# ACSS1 (Acetyl-coenzyme A synthetase 2-like, mitochondrial) in Homo sapiens (entries 1 to 242 of 484)

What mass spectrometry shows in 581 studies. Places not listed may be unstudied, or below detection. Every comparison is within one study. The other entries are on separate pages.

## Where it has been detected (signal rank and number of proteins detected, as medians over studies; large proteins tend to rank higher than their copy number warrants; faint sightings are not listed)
- prostate tumor orthograft (Homo sapiens with Mus musculus)  no. 110 of 3100 (1 study)
- SW1463 cells  no. 300 of 8600 (1 study)
- NCI-H660 cells  no. 570 of 9500 (1 study)
- left ventricle  no. 420 of 5000 (5 studies, 250 to 620)
- heart left ventricle  no. 350 of 3100 (5 studies, 260 to 620)
- VCaP cells  no. 520 of 6300 (2 studies, 360 to 680)
- kidney tubulointerstitium  no. 560 of 6800 (1 study)
- right ventricle myocardium  no. 370 of 2600 (1 study)
- left ventricle myocardium  no. 380 of 2700 (2 studies, 340 to 410)
- left atrium  no. 550 of 5300 (1 study)
- chorionic villi  no. 260 of 1100 (2 studies, 190 to 340)
- placental villi (Homo sapiens with Zika virus)  no. 450 of 3200 (1 study)
- differentiated neurons  no. 460 of 3200 (1 study)
- occipital artery  no. 550 of 4200 (1 study)
- heart  no. 480 of 3100 (4 studies, 110 to 680)
- acute myeloid leukemia cells  no. 560 of 4300 (1 study)
- placental villi  no. 500 of 3200 (1 study)
- ME-1 cells  no. 700 of 5800 (1 study)
- kidney cortex  no. 650 of 4600 (2 studies, 590 to 720)
- skin tumor  no. 770 of 6500 (1 study)
- interventricular septum  no. 720 of 5400 (1 study)
- right atrium  no. 720 of 5200 (2 studies, 690 to 750)
- jejunal enterocytes  no. 790 of 6200 (1 study)
- myocardium  no. 540 of 2800 (1 study)
- pancreas  no. 690 of 4500 (5 studies, 500 to 1600)
- placenta  no. 410 of 1600 (3 studies, 220 to 720)
- left atrial appendage  no. 490 of 2200 (1 study)
- granulosa cells  no. 680 of 4000 (4 studies, 500 to 2100)
- patient-derived tumoroids  no. 900 of 6600 (1 study)
- mobilized peripheral blood CD34+ cells  no. 1000 of 8300 (1 study)
- bone marrow reticulocytes  no. 460 of 1700 (1 study)
- kidney  no. 650 of 3200 (7 studies, 460 to 1300)
- perirhinal cortex  no. 840 of 4900 (1 study)
- soleus muscle  no. 860 of 4700 (2 studies, 830 to 900)
- AML blasts  no. 1000 of 5800 (2 studies, 830 to 1200)
- 451Lu cells  no. 830 of 4000 (1 study)
- kidney tubules  no. 940 of 5000 (1 study)
- leukemic stem/progenitor cells  no. 1200 of 7800 (1 study)
- nasal epithelium ALI culture  no. 930 of 4300 (1 study)
- NALM-6 cells  no. 1300 of 8100 (1 study)
- jejunal mucosa  no. 1200 of 6400 (1 study)
- temporal artery  no. 950 of 4200 (1 study)
- CD34+ bone marrow cells  no. 950 of 4100 (1 study)
- BT-474 cells  no. 1100 of 5800 (4 studies, 370 to 1800)
- exocrine pancreas  no. 1100 of 5800 (2 studies, 880 to 1400)
- nasal epithelium ALI culture (Homo sapiens with Severe acute respiratory syndrome coronavirus 2)  no. 980 of 4300 (1 study)
- HepG2 cells  no. 1200 of 6200 (19 studies, middle half 1000 to 1900)
- entorhinal cortex  no. 1100 of 4800 (1 study)
- CA1 region of hippocampus  no. 1100 of 5300 (1 study)
- AMO-1 cells  no. 1100 of 5300 (1 study)
- small airway  no. 820 of 2600 (1 study)
- peripheral blood AML blasts  no. 1200 of 5500 (1 study)
- C3A cells  no. 950 of 3400 (1 study)
- T2 cells  no. 1200 of 4700 (1 study)
- LS1034 cells  no. 1500 of 7900 (1 study)
- brain  no. 1200 of 4700 (5 studies, 910 to 1800)
- peripheral blood leukemia cells  no. 1300 of 5600 (3 studies, 1200 to 1500)
- prostate cancer organoids  no. 1500 of 7100 (1 study)
- VL-17A cells  no. 1400 of 6100 (1 study)
- MM.1S cells  no. 1300 of 5600 (8 studies, middle half 1200 to 1700)
- pancreatic cancer cells  no. 1400 of 6300 (1 study)
- GSC456 glioblastoma stem cells  no. 1600 of 7000 (1 study)
- right atrial appendage  no. 1200 of 3900 (1 study)
- prefrontal cortex  no. 1700 of 8500 (1 study)
- KM12C cells  no. 1500 of 6800 (1 study)
- ileum  no. 1100 of 3500 (1 study)
- cerebral cortex  no. 1400 of 5500 (4 studies, 1100 to 1500)
- olfactory bulb  no. 1100 of 3000 (2 studies, 830 to 1300)
- peripheral blood leukocytes  no. 1200 of 4100 (1 study)
- HMy2.C1R cells  no. 1700 of 7700 (1 study)
- CD34+ hematopoietic stem/progenitor cells  no. 1600 of 7000 (1 study)
- CD4+ T cells  no. 1700 of 7700 (2 studies, 1500 to 1900)
- SU-DIPGXIII cells  no. 1000 of 2600 (1 study)
- platelets  no. 1200 of 3500 (5 studies, 950 to 1600)
- patient-derived glioblastoma cells  no. 1300 of 4100 (1 study)
- colorectal cancer organoids  no. 1600 of 6200 (3 studies, 250 to 2000)
- peripheral blood mononuclear cells  no. 1500 of 6100 (4 studies, 760 to 2300)
- CD4+CCR6+ T cells  no. 1400 of 5000 (1 study)
- frontal cortex  no. 1200 of 3900 (4 studies, 700 to 1700)
- blood platelets  no. 1100 of 3200 (3 studies, 1100 to 1600)
- dentate gyrus  no. 1400 of 4900 (1 study)
- iPSC-derived retinal pigment epithelium  no. 1800 of 7600 (1 study)
- HepAD38 cells  no. 1400 of 4400 (1 study)
- skeletal muscle fibers  no. 1000 of 2300 (2 studies, 630 to 1400)
- T-REx-293 cells  no. 1800 of 7100 (2 studies, 610 to 2900)
- LGG275 astrocytoma cells  no. 1500 of 5300 (1 study)
- Caco-2 cells  no. 1400 of 4500 (5 studies, 890 to 2400)
- intestinal epithelial cell monolayers  no. 1600 of 5500 (1 study)
- SIG-M5 cells  no. 1600 of 5800 (1 study)
- D283 Med cells  no. 2100 of 9600 (1 study)
- intestinal organoid monolayers (Homo sapiens with microbial community)  no. 1700 of 6300 (1 study)
- pancreatic stroma  no. 1600 of 5300 (1 study)
- type 1 skeletal muscle fibers  no. 940 of 1900 (1 study)
- exocrine pancreas parenchyma  no. 1100 of 2500 (1 study)
- premotor cortex  no. 1300 of 3700 (1 study)
- skeletal muscle  no. 1100 of 2700 (11 studies, middle half 1000 to 1500)
- jejunal enteroids  no. 1800 of 6700 (1 study)
- pelvis  no. 1600 of 5400 (1 study)
- esophagus  no. 1700 of 5800 (3 studies, 1100 to 2200)
- retinal pigment epithelium  no. 1800 of 7100 (1 study)
- memory T cells  no. 1600 of 5500 (1 study)
- naive B cells  no. 1300 of 3300 (2 studies, 1000 to 1500)
- enteroids  no. 1800 of 6300 (1 study)
- temporal cortex  no. 1500 of 4800 (2 studies, 1100 to 2000)
- OVCAR-3 cells  no. 2100 of 8700 (2 studies, 1200 to 2900)
- pancreatic islets  no. 1700 of 5800 (2 studies, 620 to 2800)
- transplanted colon organoids  no. 1500 of 4700 (1 study)
- choroid plexus organoids  no. 1800 of 6300 (1 study)
- U1 cells (Homo sapiens with Human immunodeficiency virus 1)  no. 1800 of 6400 (1 study)
- U937 cells  no. 1700 of 5800 (5 studies, 900 to 2100)
- hippocampus  no. 1500 of 4200 (3 studies, 1100 to 2200)
- NCI-H929 cells  no. 2100 of 8500 (1 study)
- LN-229 cells  no. 1200 of 2900 (1 study)
- MOLT-4 cells  no. 1700 of 5600 (2 studies, 1700 to 1800)
- colon organoids  no. 1300 of 3300 (3 studies, 1100 to 2600)
- vertebra bone marrow  no. 1700 of 5400 (1 study)
- prostate  no. 1600 of 4700 (2 studies)
- KYSE-270 cells  no. 2100 of 8300 (1 study)
- monocytes (Homo sapiens with Zika virus)  no. 1300 of 2800 (1 study)
- diffuse intrinsic pontine glioma cells  no. 1200 of 2600 (1 study)
- thyroid  no. 1100 of 2200 (1 study)
- placenta barrier model  no. 2000 of 7000 (1 study)
- RPMI-8226 cells  no. 1900 of 6200 (2 studies, 1600 to 2200)
- Kasumi-1 cells  no. 1600 of 4500 (3 studies, 760 to 1900)
- T-ALL cells  no. 2100 of 7500 (1 study)
- Jurkat cells  no. 2000 of 6500 (13 studies, middle half 1400 to 2300)
- white matter  no. 1500 of 3600 (3 studies, 960 to 2300)
- honeycomb cyst airway  no. 1500 of 3500 (1 study)
- B cells  no. 1300 of 2900 (3 studies, 1200 to 1900)
- melanoma  no. 2100 of 7300 (3 studies, 1500 to 3200)
- TEX cells  no. 2000 of 6800 (1 study)
- SeAx cells  no. 1500 of 3500 (1 study)
- Ramos cells  no. 1800 of 5500 (4 studies, 1800 to 2200)
- testis  no. 1500 of 3900 (2 studies, 650 to 2400)
- skin-derived mast cells  no. 1600 of 4100 (1 study)
- proximal tubular epithelial cells  no. 2000 of 6400 (1 study)
- imBMEP-A cells  no. 1500 of 3500 (1 study)
- differentiated neural progenitor cells  no. 2000 of 5900 (1 study)
- liver metastasis  no. 2200 of 7000 (1 study)
- ALL-SIL cells  no. 1500 of 3300 (1 study)
- colon goblet cells  no. 2200 of 6800 (1 study)
- Calu-3 cells (Homo sapiens with Severe acute respiratory syndrome coronavirus 2)  no. 2300 of 7400 (1 study)
- hematopoietic stem cells  no. 1600 of 3500 (1 study)
- substantia nigra  no. 1900 of 5000 (2 studies, 1500 to 2200)
- brainstem  no. 1700 of 4000 (1 study)
- parietal cortex  no. 1600 of 3700 (1 study)
- HT-29 cells  no. 2200 of 6800 (5 studies, 1500 to 3000)
- KBM-7 cells  no. 2300 of 7500 (1 study)
- pelvis bone marrow  no. 2000 of 5500 (1 study)
- iPSC-derived microglia  no. 2200 of 6700 (2 studies, 1800 to 2600)
- CD8+ T cell clones  no. 1400 of 2800 (1 study)
- T47D cells  no. 2000 of 5300 (4 studies, 900 to 2700)
- KG-1a cells  no. 2100 of 6000 (1 study)
- naive T cells  no. 2000 of 5400 (1 study)
- monocytes  no. 1500 of 3000 (3 studies, 1100 to 2700)
- colon  no. 1800 of 4400 (6 studies, 1700 to 2000)
- glioblastoma cells  no. 1700 of 3600 (3 studies, 1000 to 2200)
- lung  no. 2400 of 7300 (4 studies, 2200 to 2900)
- glioblastoma stem cells  no. 1400 of 2500 (1 study)
- chronic lymphocytic leukemia cells  no. 1700 of 3800 (3 studies, 1500 to 2600)
- Calu-3 cells  no. 2400 of 7400 (1 study)
- KM12SM cells  no. 2300 of 6700 (1 study)
- KG-1 cells  no. 2200 of 6000 (1 study)
- MUTZ-3 cells  no. 1800 of 4200 (1 study)
- hippocampal graft (Homo sapiens with Mus musculus)  no. 2500 of 7600 (1 study)
- MDA-MB-435 cells  no. 1300 of 2000 (1 study)
- lymphoma cell lines  no. 2700 of 9100 (1 study)
- PLB-985 cells  no. 2200 of 5900 (1 study)
- pancreatic ductal adenocarcinoma xenograft (Homo sapiens with Mus musculus)  no. 1500 of 2800 (1 study)
- HCCLM3 cells  no. 2200 of 5800 (1 study)
- glioma stem cells  no. 2400 of 7000 (3 studies, 2400 to 3700)
- thymus  no. 1600 of 3100 (1 study)
- umbilical cord blood  no. 1400 of 2200 (1 study)
- breast tumor  no. 1800 of 3900 (6 studies, 890 to 2800)
- JeKo-1 cells  no. 2200 of 5500 (1 study)
- skull  no. 2100 of 5100 (1 study)
- bone marrow plasma cells  no. 2100 of 4900 (2 studies, 1000 to 3200)
- vertebra  no. 2200 of 5700 (1 study)
- cerebellum  no. 1800 of 3700 (4 studies, 1300 to 2200)
- thyroid gland  no. 1900 of 4100 (2 studies, 1500 to 2300)
- KMS-34 cells  no. 2000 of 4700 (1 study)
- sensorimotor cortex  no. 1700 of 3200 (1 study)
- rectal cancer  no. 1900 of 4000 (1 study)
- endometrium  no. 1900 of 4000 (1 study)
- subcutaneous adipose tissue  no. 1400 of 2200 (1 study)
- SKM-1 cells  no. 2400 of 6000 (1 study)
- MNT-1 cells  no. 2300 of 5800 (2 studies, 2000 to 2700)
- colon mucosa  no. 1900 of 3700 (4 studies, 1300 to 2200)
- Caco-2 cells (Homo sapiens with Severe acute respiratory syndrome coronavirus 2)  no. 2200 of 5100 (4 studies, 1100 to 3200)
- occipital cortex  no. 1900 of 3800 (1 study)
- colorectal adenoma  no. 2200 of 5200 (2 studies, 2100 to 2400)
- SK-MEL-28 cells  no. 3200 of 11000 (1 study)
- RS4;11 cells  no. 2400 of 5800 (1 study)
- aortic endothelial cells  no. 1900 of 3700 (1 study)
- UPMM3 cells  no. 1800 of 3200 (1 study)
- skull bone marrow  no. 2100 of 4300 (1 study)
- middle temporal gyrus  no. 1800 of 3200 (1 study)
- LP-1 cells  no. 2900 of 8100 (1 study)
- NUGC cells  no. 1500 of 2200 (1 study)
- Flp-In T-REx 293 cells  no. 2900 of 8300 (1 study)
- pancreatic tumor  no. 2900 of 8200 (2 studies, 2000 to 3800)
- meninges  no. 1600 of 2400 (1 study)
- ovarian tumor  no. 2700 of 7300 (3 studies, 2500 to 3000)
- colorectal tumor  no. 2300 of 5100 (4 studies, 1200 to 2900)
- HEL92.1.7 cells  no. 2400 of 5800 (1 study)
- AML cells  no. 2500 of 5800 (4 studies, 750 to 3800)
- KM12 cells  no. 2400 of 5500 (2 studies, 1900 to 2900)
- intermediate monocytes  no. 2100 of 4100 (1 study)
- NUGC-4 cells  no. 1600 of 2300 (1 study)
- dorsolateral prefrontal cortex  no. 1700 of 2800 (1 study)
- 143B cells  no. 2200 of 4500 (1 study)
- lung tumor  no. 2700 of 6600 (3 studies, 2200 to 3300)
- Purkinje cells  no. 1900 of 3400 (1 study)
- low-density neutrophils  no. 1900 of 3200 (1 study)
- gastric cancer cell lines  no. 2900 of 7500 (1 study)
- LS180 cells  no. 3400 of 11000 (1 study)
- OCI-AML2 cells  no. 2400 of 5200 (2 studies, 1700 to 3200)
- HEK293 Flp-In cells  no. 3100 of 8400 (1 study)
- metastatic pancreatic ductal adenocarcinoma tumor  no. 2800 of 7000 (1 study)
- iPSC-derived astrocytes (Homo sapiens with JC polyomavirus)  no. 2900 of 7600 (1 study)
- neutrophils  no. 2100 of 3900 (2 studies, 1000 to 3200)
- sputum  no. 1700 of 2600 (1 study)
- SU.86.86 cells  no. 3000 of 7900 (1 study)
- PL-21 cells  no. 2600 of 5700 (1 study)
- SD-1 cells  no. 2600 of 5700 (1 study)
- MEL202 R625G-DEG cells  no. 3000 of 7900 (1 study)
- PSN1 cells  no. 3200 of 8900 (1 study)
- motor cortex  no. 1900 of 3000 (1 study)
- MCF-7 cells  no. 2900 of 7100 (8 studies, middle half 2300 to 3600)
- pancreatic tumor epithelium  no. 1900 of 3200 (1 study)
- thoracic aorta  no. 2800 of 6800 (1 study)
- muscle-tendon tissue  no. 1900 of 3000 (1 study)
- monocyte-derived macrophages  no. 2600 of 5700 (5 studies, 1400 to 4600)
- macrophages  no. 2100 of 3600 (2 studies, 1700 to 2600)
- WM239A cells  no. 3000 of 7200 (1 study)
- HPAC cells  no. 2800 of 6100 (1 study)
- blood neutrophils  no. 2300 of 4100 (6 studies, 1600 to 2700)
- pleura  no. 2700 of 5500 (1 study)
- JJN-3 cells  no. 3300 of 8400 (1 study)
- HD-MB03 cells  no. 2400 of 4300 (2 studies, 1400 to 3300)
- RH36 cells  no. 2400 of 4300 (1 study)
- tonsil  no. 2600 of 5000 (1 study)